**Hoxd13 (Homeobox protein Hox-D13) in Mus musculus**

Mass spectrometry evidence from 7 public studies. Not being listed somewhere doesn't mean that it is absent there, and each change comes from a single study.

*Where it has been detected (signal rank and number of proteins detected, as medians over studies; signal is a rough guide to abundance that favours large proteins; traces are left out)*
  embryonic fibroblasts — #3100 of 8500 (4 studies, 1900 to 5200)
  colon (Mus musculus with Citrobacter rodentium) — #2600 of 4700 (1 study)
  anterior presomitic mesoderm — #4400 of 7500 (1 study)
  somites — #4500 of 7500 (1 study)
  posterior presomitic mesoderm — #4600 of 7400 (1 study)

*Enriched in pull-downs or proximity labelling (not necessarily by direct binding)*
  microcystin-LR beads vs empty beads, double knockout cells [microcystin-LR bead pull-downs from mouse embryonic fibroblasts]: 2.3× (n=3)